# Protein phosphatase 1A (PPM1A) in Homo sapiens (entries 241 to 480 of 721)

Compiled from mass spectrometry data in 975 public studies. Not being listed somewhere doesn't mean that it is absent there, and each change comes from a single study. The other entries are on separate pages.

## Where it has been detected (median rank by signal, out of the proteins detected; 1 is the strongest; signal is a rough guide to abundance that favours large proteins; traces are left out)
  iPSC-derived cardiomyocytes	no. 2300 of 6300 (4 studies, 730 to 3900)
  colon mucosa	no. 1700 of 3700 (4 studies, 1400 to 2100)
  Panc 10.05 cells	no. 2100 of 5500 (1 study)
  PLB-985 cells	no. 2200 of 5900 (1 study)
  A549 cells (Homo sapiens with Influenza B virus)	no. 2100 of 5300 (1 study)
  brown adipocytes	no. 1600 of 3100 (1 study)
  iPSC-derived myoblasts	no. 2200 of 5700 (1 study)
  Burkitt lymphoma tumor	no. 2000 of 4900 (1 study)
  ML-2 cells	no. 2200 of 5800 (1 study)
  right ventricle myocardium	no. 1500 of 2600 (1 study)
  giant cell tumor of bone cells	no. 2400 of 7000 (1 study)
  Ramos cells	no. 2100 of 5500 (4 studies, 1700 to 2500)
  U-87 MG cells	no. 2600 of 7900 (2 studies, 2100 to 3000)
  HBEC3-KT cells	no. 2000 of 4600 (1 study)
  IMR-32 cells	no. 1600 of 3200 (1 study)
  cultured adipocytes	no. 2200 of 6000 (1 study)
  ovarian tumor	no. 2500 of 7300 (3 studies, 2500 to 3100)
  HFFF2 cells	no. 2400 of 6700 (1 study)
  iPSC-derived cardioids	no. 2000 of 4600 (1 study)
  SK-N-BE(2) cells (Homo sapiens with Human alphaherpesvirus 3)	no. 2200 of 5600 (1 study)
  T cells	no. 1600 of 3000 (5 studies, 1400 to 1900)
  anterior lens capsule	no. 2200 of 5500 (1 study)
  HL-60 cells	no. 2200 of 5500 (4 studies, 1400 to 3800)
  temporal cortex	no. 2000 of 4800 (2 studies, 1700 to 2400)
  MRC-5 cells (Homo sapiens with Simian adenovirus Y25 with Severe acute respiratory syndrome coronavirus 2)	no. 2300 of 5900 (1 study)
  iPSC-derived macrophages	no. 2000 of 4500 (4 studies, 1900 to 2700)
  CD8+ T cells	no. 1300 of 2100 (1 study)
  iPSC-derived astrocytes	no. 2400 of 6900 (3 studies, 2100 to 4700)
  hTERT-BJ-5ta fibroblasts	no. 1400 of 2300 (1 study)
  induced pluripotent stem cells	no. 2600 of 7800 (13 studies, middle half 1700 to 3100)
  articular chondrocytes	no. 2500 of 7200 (1 study)
  heart	no. 2000 of 4300 (2 studies, 1600 to 2300)
  cartilage chondrocytes	no. 1700 of 3100 (1 study)
  monocyte-derived macrophages	no. 2300 of 5700 (6 studies, 2000 to 4300)
  GSC456 glioblastoma stem cells	no. 2500 of 7000 (1 study)
  SK-OV-3 cells	no. 1700 of 3400 (4 studies, 940 to 2700)
  pancreatic stroma	no. 2200 of 5300 (1 study)
  22Rv1 cells	no. 2200 of 5200 (7 studies, 1300 to 3200)
  CD8+ T cell clones	no. 1600 of 2800 (1 study)
  iPSC-derived neural cells	no. 2700 of 8300 (1 study)
  microglia	no. 2600 of 7200 (1 study)
  type 1 skeletal muscle fibers	no. 1300 of 1900 (1 study)
  SKM-1 cells	no. 2300 of 6000 (1 study)
  intestinal organoid monolayers (Homo sapiens with microbial community)	no. 2400 of 6300 (1 study)
  nasal epithelium ALI culture	no. 2000 of 4300 (1 study)
  bladder cancer cell lines	no. 2100 of 4900 (1 study)
  monocyte-derived dendritic cells	no. 1400 of 2100 (1 study)
  Hs 578T cells	no. 2300 of 5600 (2 studies, 970 to 3600)
  trophoblast stem cells	no. 2200 of 5200 (2 studies, 2000 to 2400)
  subcutaneous adipose tissue	no. 2100 of 4800 (2 studies, 1500 to 2700)
  embryoid bodies	no. 2600 of 7200 (1 study)
  honeycomb cyst airway	no. 1800 of 3500 (1 study)
  SIG-M5 cells	no. 2300 of 5800 (1 study)
  skeletal muscle fibers	no. 1600 of 2700 (2 studies, 1300 to 1900)
  luminal progenitor cells	no. 2300 of 5800 (1 study)
  HMEC-1 cells	no. 1800 of 3300 (1 study)
  iPSC-derived midbrain progenitor cells	no. 2500 of 6700 (1 study)
  KARPAS-45 cells	no. 1800 of 3400 (1 study)
  HCCLM3 cells	no. 2400 of 5800 (1 study)
  BxPC-3 cells	no. 1800 of 3400 (2 studies)
  stem cell-derived cardiomyocyte aggregates	no. 1900 of 4000 (1 study)
  regulatory T cells	no. 1700 of 3100 (1 study)
  BT-20 cells	no. 2400 of 6000 (2 studies, 2300 to 2500)
  nasal epithelium ALI culture (Homo sapiens with Severe acute respiratory syndrome coronavirus 2)	no. 2000 of 4300 (1 study)
  bronchial epithelial cells (Homo sapiens with Severe acute respiratory syndrome coronavirus 2)	no. 2300 of 5400 (1 study)
  epithelium overlying fibroblastic foci	no. 1600 of 2500 (1 study)
  KM12C cells	no. 2600 of 6800 (1 study)
  organotypic epidermis	no. 2600 of 6700 (1 study)
  diffuse intrinsic pontine glioma cells	no. 1600 of 2600 (1 study)
  THP-1 cells	no. 2400 of 6100 (8 studies, middle half 2300 to 3400)
  kidney tubular epithelial cells	no. 3000 of 9200 (1 study)
  breast	no. 2400 of 5900 (1 study)
  conventional CD4+ T cells	no. 1700 of 3000 (1 study)
  MRC-5 cells	no. 2400 of 5900 (1 study)
  BJ-5ta cells	no. 2500 of 6400 (1 study)
  cardiac organoids	no. 2300 of 5200 (2 studies, 2200 to 2400)
  MDA-MB-231 cells	no. 2300 of 5300 (24 studies, middle half 2100 to 2700)
  skin fibroblasts	no. 2100 of 4400 (7 studies, 1600 to 3800)
  kidney organoids	no. 2000 of 3800 (2 studies, 1700 to 2200)
  bone marrow mesenchymal stromal cells	no. 2200 of 4800 (2 studies, 2100 to 2300)
  KMS-34 cells	no. 2200 of 4700 (1 study)
  embryonic stem cells	no. 2900 of 8100 (4 studies, 2800 to 3100)
  SW480 cells	no. 2700 of 7400 (6 studies, 2300 to 3300)
  NCI-H1568 cells	no. 2700 of 7200 (1 study)
  ventricular zone	no. 1600 of 2600 (1 study)
  endothelial colony forming cells	no. 2900 of 8300 (1 study)
  JSQ-3 cells	no. 1800 of 3300 (1 study)
  QBI-293 cells	no. 2700 of 7000 (1 study)
  bronchial epithelial cells	no. 2400 of 5500 (1 study)
  skin	no. 2100 of 4200 (6 studies, 1100 to 2800)
  bronchial epithelial cells (Homo sapiens with Severe acute respiratory syndrome-related coronavirus)	no. 2400 of 5400 (1 study)
  SUP-T1 cells	no. 1700 of 2700 (2 studies, 1400 to 2000)
  colon cancer cells	no. 2500 of 6100 (1 study)
  KM12L4a cells	no. 2400 of 5600 (1 study)
  macrophages	no. 1900 of 3600 (2 studies, 1800 to 2000)
  ARPE-19 cells	no. 2600 of 6600 (2 studies, 2300 to 2900)
  Capan-2 cells	no. 2300 of 4900 (1 study)
  JeKo-1 cells	no. 2400 of 5500 (1 study)
  U251 cells	no. 2600 of 6600 (2 studies, 2300 to 3000)
  SW1990 cells	no. 2700 of 7000 (1 study)
  HCC1937 cells	no. 2100 of 4100 (1 study)
  stem cell-derived cerebral organoids	no. 2400 of 5600 (1 study)
  placental villi (Homo sapiens with Zika virus)	no. 1800 of 3200 (1 study)
  pancreatic duct-like organoids	no. 2300 of 5200 (2 studies, 2300 to 2400)
  skin organoid epidermis	no. 2700 of 7100 (1 study)
  hESC-derived organoids	no. 2800 of 7200 (1 study)
  NCI-H23 cells	no. 2500 of 6100 (2 studies, 2000 to 3100)
  A549 cells (Homo sapiens with Severe acute respiratory syndrome coronavirus 2)	no. 2500 of 6000 (2 studies, 2200 to 2800)
  HCT-15 cells	no. 2500 of 5900 (2 studies, 2200 to 2800)
  left ventricle myocardium	no. 1700 of 2700 (2 studies, 1500 to 1900)
  parietal cortex	no. 2000 of 3700 (1 study)
  colorectal tumor	no. 2100 of 4000 (3 studies, 1300 to 2300)
  GAMG cells	no. 2700 of 7000 (2 studies, 2600 to 2800)
  A2780 cells	no. 2800 of 7600 (2 studies, 2100 to 3600)
  HaCaT cells	no. 2800 of 7100 (4 studies, 2400 to 3300)
  AML cells	no. 2500 of 5800 (4 studies, 1500 to 2900)
  HepG2 cells	no. 2900 of 7700 (13 studies, middle half 2500 to 3700)
  HFFF2 cells (Homo sapiens with Human betaherpesvirus 5)	no. 2700 of 6800 (1 study)
  temporal artery	no. 2100 of 4200 (1 study)
  D283 Med cells	no. 3200 of 9600 (1 study)
  adrenal gland	no. 2800 of 6900 (2 studies, 2200 to 3300)
  H460 cells	no. 2700 of 6500 (1 study)
  NCI-H2030 cells	no. 2500 of 5600 (2 studies, 2000 to 3000)
  pancreatic stellate cells	no. 2200 of 4200 (1 study)
  A549 cells	no. 2700 of 6700 (22 studies, middle half 2100 to 3100)
  iPSC-derived microglia	no. 2700 of 6500 (3 studies, 2000 to 2800)
  T47D cells	no. 2500 of 5700 (4 studies, 1100 to 2800)
  foreskin fibroblasts	no. 2800 of 7200 (1 study)
  prostate cancer cells	no. 3100 of 8400 (2 studies, 2100 to 4000)
  LOUCY cells	no. 2000 of 3600 (1 study)
  HEK293 cells	no. 2800 of 6800 (34 studies, middle half 2300 to 3500)
  SaOS-2 cells	no. 2500 of 5400 (2 studies, 1800 to 3200)
  MDA-MB-415 cells	no. 2100 of 4000 (1 study)
  HPB-ALL cells	no. 1900 of 3200 (1 study)
  AMO-1 cells	no. 2100 of 3900 (2 studies, 1600 to 2600)
  PANC-1 cells	no. 2900 of 7200 (4 studies, 2100 to 4400)
  hTERT RPE-1 cells	no. 2900 of 7100 (3 studies, 2300 to 3300)
  prostate tumor orthograft (Homo sapiens with Mus musculus)	no. 1800 of 3000 (1 study)
  neural stem cells	no. 3100 of 8400 (2 studies, 2500 to 3700)
  SW620 cells	no. 2800 of 6800 (3 studies, 2400 to 3100)
  colorectal cancer organoids	no. 2700 of 6300 (2 studies, 2500 to 2900)
  pelvis bone marrow	no. 2500 of 5500 (1 study)
  cancer-associated fibroblasts	no. 2800 of 6700 (2 studies, 2200 to 3400)
  KBM-7 cells	no. 3000 of 7500 (1 study)
  monocytes	no. 1800 of 2900 (4 studies, 1400 to 2000)
  liver endothelial cells	no. 3100 of 8400 (1 study)
  PEER cells	no. 2000 of 3400 (1 study)
  LGG275 astrocytoma cells	no. 2500 of 5300 (1 study)
  SQ20B cells	no. 1900 of 3200 (1 study)
  occipital cortex	no. 2100 of 3800 (1 study)
  NCH82 cells	no. 1800 of 2600 (1 study)
  colorectal adenoma	no. 2500 of 5200 (2 studies, 2300 to 2700)
  iPSC-derived podocytes	no. 2000 of 3400 (1 study)
  BE(2)-C cells	no. 2500 of 5400 (2 studies, 1700 to 3400)
  temporal lobe	no. 2100 of 3800 (1 study)
  muscle-tendon tissue	no. 1900 of 3000 (1 study)
  HT-29 cells	no. 3300 of 9100 (3 studies, 2700 to 3400)
  H441 cells	no. 3000 of 7700 (2 studies, 3000 to 3100)
  blood outgrowth endothelial cells	no. 3200 of 8300 (1 study)
  A549 cells (Homo sapiens with Influenza A virus)	no. 3300 of 8800 (2 studies, 3000 to 3500)
  DKFZ-BT66 cells	no. 2600 of 5700 (1 study)
  ALL-SIL cells	no. 2000 of 3300 (1 study)
  pericytes (Homo sapiens with Severe acute respiratory syndrome coronavirus 2)	no. 2800 of 6500 (1 study)
  lung adenocarcinoma cells	no. 2900 of 7100 (2 studies, 2700 to 3200)
  lung endothelial cells	no. 3200 of 8500 (1 study)
  A673 cells	no. 2700 of 5900 (2 studies, 2100 to 3300)
  hepatocyte-like cells	no. 2000 of 3300 (1 study)
  Calu-3 cells (Homo sapiens with Severe acute respiratory syndrome coronavirus 2)	no. 3000 of 7400 (4 studies, 2300 to 3300)
  MUTZ-3 cells	no. 2300 of 4200 (1 study)
  aortic smooth muscle cells	no. 2500 of 5300 (1 study)
  transplanted colon organoids	no. 2400 of 4700 (1 study)
  CCRF-CEM cells	no. 2100 of 3600 (1 study)
  RKO cells	no. 2700 of 5900 (7 studies, 2200 to 3100)
  vertebra	no. 2700 of 5700 (1 study)
  monocytes (Homo sapiens with Zika virus)	no. 1900 of 2800 (1 study)
  SK-MEL-2 cells	no. 2900 of 6600 (1 study)
  DU145 cells	no. 2800 of 6200 (2 studies, 2600 to 2900)
  pancreatic tumor epithelium	no. 2000 of 3200 (1 study)
  AC16 cells (Homo sapiens with Severe acute respiratory syndrome coronavirus 2)	no. 2300 of 4400 (1 study)
  BeWo b30 cells	no. 2300 of 4000 (1 study)
  HCT116 cells	no. 2800 of 6100 (22 studies, middle half 2400 to 3300)
  BT-549 cells	no. 3000 of 7000 (3 studies, 1400 to 3100)
  THP-1 macrophages	no. 2600 of 5500 (6 studies, 1400 to 3600)
  low-grade serous ovarian carcinoma cell lines	no. 2600 of 5500 (1 study)
  bone marrow mesenchymal stem cells	no. 2600 of 5500 (2 studies, 2500 to 2800)
  granulosa cells	no. 2700 of 5700 (1 study)
  SNU-387 cells	no. 2800 of 6300 (2 studies, 2500 to 3100)
  colon organoids	no. 3100 of 7500 (1 study)
  myotubes	no. 2500 of 4800 (1 study)
  peripheral blood leukemia cells	no. 2700 of 5600 (3 studies, 2400 to 3600)
  skull	no. 2600 of 5100 (1 study)
  HPAF-II cells	no. 2500 of 4900 (1 study)
  HAP1 cells	no. 3000 of 7100 (8 studies, middle half 2600 to 3300)
  placental villi	no. 2000 of 3200 (1 study)
  HT-1080 cells	no. 2600 of 5000 (5 studies, 2000 to 3700)
  pelvis	no. 2700 of 5400 (1 study)
  cardiac endothelial cells	no. 3300 of 8400 (1 study)
  UM-UC-3 cells	no. 2600 of 5200 (1 study)
  K562 cells	no. 3000 of 6900 (17 studies, middle half 2600 to 3600)
  MM.1S cells	no. 2800 of 5900 (7 studies, 1700 to 3900)
  carotid atherosclerotic plaque	no. 2400 of 4400 (1 study)
  OPM-2 cells	no. 3300 of 8100 (1 study)
  SK-N-BE(2)-C cells	no. 2500 of 4700 (1 study)
  right atrial appendage	no. 2300 of 3900 (1 study)
  HEK293T cells	no. 2800 of 6000 (28 studies, middle half 2200 to 3100)
  MDA-MB-468 cells	no. 2900 of 6200 (4 studies, 2400 to 3200)
  rectal cancer	no. 2300 of 4000 (1 study)
  P12-ICHIKAWA cells	no. 2100 of 3300 (1 study)
  SUM159PT cells	no. 2800 of 6000 (4 studies, 2400 to 3100)
  aortic endothelial cells	no. 3400 of 8600 (1 study)
  OCI-AML3 cells	no. 2400 of 4300 (3 studies, 1900 to 2600)
  MEG-01 cells	no. 3100 of 7300 (2 studies, 2900 to 3300)
  293T cells	no. 3200 of 7600 (1 study)
  lung microvascular endothelial cells	no. 2500 of 4600 (1 study)
  stratum corneum	no. 2200 of 3500 (1 study)
  pericytes (Homo sapiens with Human immunodeficiency virus 1 with Severe acute respiratory syndrome coronavirus 2)	no. 3000 of 6500 (1 study)
  cardiac microtissue	no. 2100 of 3300 (1 study)
  THP-1 cells (Homo sapiens with Mycobacterium marinum)	no. 2000 of 3100 (1 study)
  NCI-H929 cells	no. 3400 of 8500 (1 study)
  neuroepithelial stem cells	no. 2100 of 3200 (1 study)
  nasal mucosa	no. 2300 of 4000 (1 study)
  PSN1 cells	no. 3500 of 8900 (1 study)
  femoral artery	no. 2200 of 3600 (1 study)
  HD-MB03 cells	no. 2400 of 4300 (2 studies, 2300 to 2600)
  DLD-1 cells	no. 3000 of 6600 (5 studies, 2000 to 3700)
  2-cell embryo	no. 2900 of 6100 (1 study)
  glioma stem cells	no. 3400 of 8500 (2 studies, 2700 to 4200)
  cultured cancer cells	no. 3400 of 8300 (1 study)
  hepatic progenitor cells	no. 2200 of 3400 (1 study)
  SCaBER cells	no. 2800 of 5400 (1 study)
  JJN-3 cells	no. 3400 of 8400 (1 study)
  293T cells (Homo sapiens with Severe acute respiratory syndrome coronavirus 2)	no. 3300 of 7600 (1 study)
  MCF10A cells	no. 3200 of 7300 (4 studies, 2100 to 3300)
  coronary artery smooth muscle cells	no. 2300 of 3700 (2 studies, 2200 to 2400)
  kidney endothelial cells	no. 3500 of 8500 (1 study)
  Huh7 cells (Homo sapiens with MERS coronavirus)	no. 3100 of 6900 (1 study)
  astrocytes	no. 2600 of 4800 (2 studies, 1500 to 3700)
  Huh7 cells	no. 3300 of 7500 (8 studies, middle half 2800 to 3700)
  gingival fibroblasts (Homo sapiens with Human alphaherpesvirus 1)	no. 2700 of 5200 (1 study)
  urothelial tumoroids	no. 2400 of 3800 (1 study)